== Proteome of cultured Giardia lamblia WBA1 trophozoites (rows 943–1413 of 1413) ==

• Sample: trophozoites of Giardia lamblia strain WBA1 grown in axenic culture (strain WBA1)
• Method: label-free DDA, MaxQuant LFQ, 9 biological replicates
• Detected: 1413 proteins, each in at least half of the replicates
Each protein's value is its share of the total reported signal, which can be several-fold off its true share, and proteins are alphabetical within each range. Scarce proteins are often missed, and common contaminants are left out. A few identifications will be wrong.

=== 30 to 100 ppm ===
• EB1 End-binding protein 1
• GL50803_0015428 Intraflagellar transport protein 81
• GL50803_0017105 Intraflagellar transport protein 172
• GL50803_009750 Intraflagellar transport protein 74/72
• GL50803_10038
• GL50803_102034
• GL50803_10232
• GL50803_10238
• GL50803_10829
• GL50803_112870
• GL50803_11364
• GL50803_114210
• GL50803_114462
• GL50803_11495
• GL50803_11521
• GL50803_115338
• GL50803_11604
• GL50803_11740
• GL50803_12063
• GL50803_12224
• GL50803_13133
• GL50803_13360
• GL50803_13412
• GL50803_13452
• GL50803_137712
• GL50803_13943
• GL50803_13981
• GL50803_14299 Translation initiation inhibitor
• GL50803_14392
• GL50803_14497
• GL50803_14759
• GL50803_15090
• GL50803_15344
• GL50803_16272
• GL50803_16380
• GL50803_16450
• GL50803_16543
• GL50803_16575
• GL50803_16602
• GL50803_16678
• GL50803_16839
• GL50803_16916
• GL50803_16948
• GL50803_17110
• GL50803_17243
• GL50803_17347
• GL50803_17393
• GL50803_22204
• GL50803_23602
• GL50803_24009
• GL50803_24662
• GL50803_2483
• GL50803_27717
• GL50803_3032
• GL50803_33166
• GL50803_3582
• GL50803_3994
• GL50803_40521
• GL50803_41942
• GL50803_4820
• GL50803_4946
• GL50803_5012
• GL50803_5615
• GL50803_6081
• GL50803_6139
• GL50803_6372
• GL50803_6436
• GL50803_7009
• GL50803_7035
• GL50803_7242
• GL50803_7375
• GL50803_7875
• GL50803_7950
• GL50803_8172
• GL50803_8227
• GL50803_8460
• GL50803_86683
• GL50803_9045
• GL50803_9121
• GL50803_9296
• GL50803_94287
• GL50803_94582
• GL50803_96264
• GSB_10038 Alpha-18 giardin
• GSB_113892 Long-chain-fatty-acid--CoA ligase
• GSB_115239 Eukaryotic translation initiation factor 5B
• GSB_11984 Ribosome biogenesis regulatory protein
• GSB_13943 Protein Translation Initiation Factor 2 subunit alpha (IF-2a)
• GSB_14375 asparagine--tRNA ligase
• GSB_14748 Tubulin family protein
• GSB_14787 Phosphatidylinositol 5-phosphate phosphatase
• GSB_14963 Chromosome segregation protein SMC
• GSB_150110 Metalloprotease, insulinase family protein
• GSB_150244 Uncharacterized protein
• GSB_15099 Proteasome subunit alpha type
• GSB_15104 Sec1, putative
• GSB_153908 Chromosome segregation protein SMC
• GSB_154124 Uncharacterized protein
• GSB_15538 Protein Translation Initiation Factor 5 (IF-5)
• GSB_16267 Meiosis-specific nuclear structural protein 1
• GSB_16540 Growth-arrest specific micro-tubule binding protein GAS8
• GSB_16817 Putative transglutaminase-like superfamily protein
• GSB_16844 Uncharacterized protein
• GSB_17451 Deoxyadenosine kinase / Deoxycytidine kinase
• GSB_17566 non-specific serine/threonine protein kinase
• GSB_29796 Uncharacterized protein
• GSB_3409 Viral A-type inclusion protein repeat protein
• GSB_7207 EF-hand domain-containing protein
• GSB_7268 Ankyrin repeat protein
• GSB_7760 Ubiquitin-like protein SUMO
• GSB_8587 non-specific serine/threonine protein kinase
• GSB_8708 Protein Translation Initiation Factor 1A (IF-1A)
• GSB_9008 NAD(P)H oxidoreductase
• GSB_9148 H-SHIPPO 1
• GSB_93548 Phospholipase B-like
• GSB_9505
• GSB_9909 Pyruvate, phosphate dikinase

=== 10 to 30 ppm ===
• GL50803_0014713 Intraflagellar transport protein 57
• GL50803_0017251 Intraflagellar transport protein 140
• GL50803_10073
• GL50803_10181
• GL50803_101918
• GL50803_10219
• GL50803_102444
• GL50803_10324
• GL50803_103285
• GL50803_10522
• GL50803_10840
• GL50803_10911
• GL50803_112489
• GL50803_113038
• GL50803_11309
• GL50803_113723
• GL50803_11448
• GL50803_114497
• GL50803_115052
• GL50803_11554
• GL50803_11595
• GL50803_11599
• GL50803_12218
• GL50803_12229
• GL50803_13075
• GL50803_13372
• GL50803_13413
• GL50803_134442
• GL50803_137618
• GL50803_137733
• GL50803_13825
• GL50803_1383
• GL50803_13914
• GL50803_13921
• GL50803_14045
• GL50803_14117
• GL50803_14216
• GL50803_14345
• GL50803_14475
• GL50803_14487
• GL50803_14519
• GL50803_14546
• GL50803_14581
• GL50803_14702
• GL50803_14730
• GL50803_14745
• GL50803_14796
• GL50803_14821
• GL50803_14872
• GL50803_14877
• GL50803_14926
• GL50803_14934
• GL50803_15156
• GL50803_15213
• GL50803_15305
• GL50803_15454
• GL50803_15472
• GL50803_15522
• GL50803_15535
• GL50803_15545
• GL50803_15581
• GL50803_15823
• GL50803_15847
• GL50803_16013
• GL50803_16067
• GL50803_16068
• GL50803_16156
• GL50803_16220
• GL50803_16227
• GL50803_16266
• GL50803_16311
• GL50803_16326
• GL50803_16454
• GL50803_16483
• GL50803_16498
• GL50803_16526
• GL50803_16568
• GL50803_16612
• GL50803_16659
• GL50803_16729
• GL50803_16773
• GL50803_16793
• GL50803_16817
• GL50803_16894
• GL50803_16914
• GL50803_16929
• GL50803_16957
• GL50803_16993
• GL50803_17005
• GL50803_17119
• GL50803_17198
• GL50803_17199
• GL50803_17294
• GL50803_17402
• GL50803_17403
• GL50803_17406
• GL50803_17550
• GL50803_17566
• GL50803_17571
• GL50803_17583
• GL50803_17587
• GL50803_17627
• GL50803_1979
• GL50803_2012
• GL50803_20551
• GL50803_21474
• GL50803_21498
• GL50803_21750
• GL50803_22454
• GL50803_2338
• GL50803_24590
• GL50803_26364
• GL50803_27059
• GL50803_27266
• GL50803_28379
• GL50803_28699
• GL50803_29119
• GL50803_29796
• GL50803_3098
• GL50803_3147
• GL50803_32312
• GL50803_32730
• GL50803_3313
• GL50803_3367
• GL50803_37452
• GL50803_40390
• GL50803_40831
• GL50803_4149
• GL50803_42000
• GL50803_42357
• GL50803_4653
• GL50803_4883
• GL50803_4977
• GL50803_5180
• GL50803_5603
• GL50803_5659
• GL50803_5768
• GL50803_5867
• GL50803_6120
• GL50803_6148
• GL50803_6334
• GL50803_6377
• GL50803_6404
• GL50803_6679
• GL50803_6709
• GL50803_7203
• GL50803_7296
• GL50803_7350
• GL50803_7520
• GL50803_7662
• GL50803_7778
• GL50803_7909
• GL50803_7966
• GL50803_8038
• GL50803_8048
• GL50803_8049
• GL50803_8058
• GL50803_8260
• GL50803_8423
• GL50803_8429
• GL50803_8496
• GL50803_8589
• GL50803_8608
• GL50803_8627
• GL50803_86444
• GL50803_8781
• GL50803_8789
• GL50803_88082
• GL50803_8842
• GL50803_88556
• GL50803_8903
• GL50803_8944
• GL50803_89828
• GL50803_9038
• GL50803_90434
• GL50803_9173
• GL50803_92031
• GL50803_92246
• GL50803_93002
• GL50803_93275
• GL50803_93736
• GL50803_94322
• GL50803_9489
• GL50803_9493
• GL50803_9573
• GL50803_95787
• GL50803_96363
• GL50803_96570
• GL50803_96818
• GL50803_9894
• GSB_10324 Ribulose-phosphate 3-epimerase
• GSB_10568 Uncharacterized protein
• GSB_10778 Uncharacterized protein
• GSB_10843 Serine carboxypeptidase S28
• GSB_10969 Cytosolic Fe-S cluster assembly factor NUBP1 homolog
• GSB_11246 Protein DPCD
• GSB_112893 Uncharacterized protein
• GSB_113554 26S proteasome subunit, P45 family protein
• GSB_114199 Uncharacterized protein
• GSB_12598 KRR1 small subunit processome component
• GSB_13478 p-loop containing nucleoside triphosphate hydrolase superfamily protein
• GSB_13575 Dynein light chain
• GSB_137746 Uncharacterized protein
• GSB_137754 HECT-type E3 ubiquitin transferase
• GSB_13930 ADP-ribosylation factor(Arf)/Arf-like (Arl) small GTPase
• GSB_14104 DUF676 domain-containing protein
• GSB_14759 6-phosphogluconate dehydrogenase, decarboxylating
• GSB_14841 Hydrolase haloacid dehalogenase family protein
• GSB_150416 Kinesin-like protein
• GSB_15049 non-specific serine/threonine protein kinase
• GSB_150619 Uncharacterized protein
• GSB_15127 deoxyribose-phosphate aldolase
• GSB_151524 Seryl-tRNA synthetase
• GSB_151762 UBX domain-containing protein
• GSB_15196 Iron-sulfur cluster assembly protein
• GSB_152063 Ubiquitin-like domain-containing protein
• GSB_152607 Uncharacterized protein
• GSB_152807 Uncharacterized protein
• GSB_15305 Hydroxyacylglutathione hydrolase
• GSB_153185 Putative WD-repeat family protein
• GSB_153210 Chromosome segregation protein SMC
• GSB_153724 Pescadillo homolog
• GSB_154168 Putative BRO1-like domain protein
• GSB_15546 Uncharacterized protein
• GSB_16067 Uncharacterized protein
• GSB_16068 Uncharacterized protein
• GSB_16272 Serine/threonine-protein kinase NEK
• GSB_16311 Centromere/microtubule binding protein cbf5
• GSB_16575 ABC transporter family protein
• GSB_16612 tyrosine--tRNA ligase
• GSB_16795 Putative AAA family protein
• GSB_16915 Ankyrin repeat protein
• GSB_16975 DNA topoisomerase 2
• GSB_17011 Uncharacterized protein
• GSB_17116 Cytochrome b5 domain-containing protein 1
• GSB_17149 Guanine nucleotide-binding protein-like 1
• GSB_17155 Centrosomal protein POC5
• GSB_17278 Radial spoke head protein 9 homolog
• GSB_17390 DNA helicase
• GSB_17395 LSU ribosomal protein, L18p/L5e family
• GSB_17536 Chromosome segregation protein SMC
• GSB_17579 inositol-3-phosphate synthase
• GSB_1875 Uncharacterized protein
• GSB_2012 Uncharacterized protein
• GSB_2013 Putative glutaredoxin family protein
• GSB_221692 non-specific serine/threonine protein kinase
• GSB_27059 Proteasome subunit beta
• GSB_28699 Uncharacterized protein
• GSB_2933 Calcium-binding protein
• GSB_3158 Uncharacterized protein
• GSB_33685 Catenin family protein
• GSB_3582 Uncharacterized protein
• GSB_37452 Serine/threonine-protein kinase pctaire-1
• GSB_3994 Ubiquitin fusion degradation protein 1
• GSB_4018 Uncharacterized protein
• GSB_4977 Serine/threonine protein kinase
• GSB_5772 Glycylpeptide N-tetradecanoyltransferase
• GSB_5927 t-SNARE coiled-coil homology domain-containing protein
• GSB_6177 60S ribosome subunit biogenesis protein NIP7 homolog
• GSB_7035 Uncharacterized protein
• GSB_7578 Calcium binding motif EF-hand protein
• GSB_8140 Putative zinc-finger domain protein
• GSB_8163 inorganic diphosphatase
• GSB_86855 Ankyrin repeat protein
• GSB_88556 Ubiquitin thioesterase OTU
• GSB_8903 Phospholipid-binding Copine Family Protein
• GSB_92741 Protein kinase
• GSB_9376 Protein transport protein SEC23
• GSB_95787 Putative Dpy-30 motif protein

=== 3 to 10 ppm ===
• GL50803_104031
• GL50803_10422
• GL50803_10516
• GL50803_11040
• GL50803_112811
• GL50803_113365
• GL50803_113456
• GL50803_114498
• GL50803_137695
• GL50803_13890
• GL50803_14225
• GL50803_14241
• GL50803_14400
• GL50803_15573
• GL50803_16050
• GL50803_16054
• GL50803_16267
• GL50803_16371
• GL50803_16390
• GL50803_16550
• GL50803_16843
• GL50803_16893
• GL50803_16954
• GL50803_17161
• GL50803_17298
• GL50803_17312
• GL50803_17354
• GL50803_22629
• GL50803_2323
• GL50803_2509
• GL50803_30476
• GL50803_31998
• GL50803_32399
• GL50803_32697
• GL50803_5272
• GL50803_5749
• GL50803_6531
• GL50803_6700
• GL50803_7233
• GL50803_7474
• GL50803_7723
• GL50803_8377
• GL50803_8928
• GL50803_91480
• GL50803_93011
• GL50803_9359
• GL50803_94762
• GL50803_9612
• GL50803_9916
• GSB_101138 Dynein heavy chain
• GSB_102034 Ankyrin repeat protein
• GSB_112408 Nuclear pore complex subunit
• GSB_13616 Putative WD40 domain protein
• GSB_14277 N-acetyltransferase, GNAT family protein
• GSB_14413 DNA-directed RNA polymerases I, II, and III subunit RPABC5
• GSB_14651 Glucosamine 6-phosphate N-acetyltransferase
• GSB_14868 Leucine-rich repeat protein
• GSB_150378 Short chain dehydrogenase
• GSB_151114 Uncharacterized protein
• GSB_151937 Uncharacterized protein
• GSB_152039 Translation initiation factor SUI1 family protein
• GSB_15307 Nitroreductase family protein
• GSB_15334 Uncharacterized protein
• GSB_15368
• GSB_15574 Acylamino-acid-releasing enzyme
• GSB_15918 Uncharacterized protein
• GSB_17567 Putative leucine-rich repeat protein
• GSB_21603 Ankyrin repeat protein
• GSB_28526 Uncharacterized protein
• GSB_3985 16S rRNA m(5)C 967 methyltransferase
• GSB_40390 Putative ankyrin repeat protein
• GSB_4365 ATP-dependent 26S proteasome regulatory subunit
• GSB_7018 Uncharacterized protein
• GSB_7021 Ankyrin repeat protein
• GSB_87202 Putative TPR repeat family protein
• GSB_8850 Ankyrin repeat protein
• GSB_8883 Uncharacterized protein

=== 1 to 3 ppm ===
• GL50803_101074
• GL50803_14174
• GL50803_15339
• GL50803_27364
• GL50803_7679
• GSB_15106 Heat repeat family protein
• GSB_152312 RNA helicase
• GSB_16468 Cathepsin B-like cysteine proteinase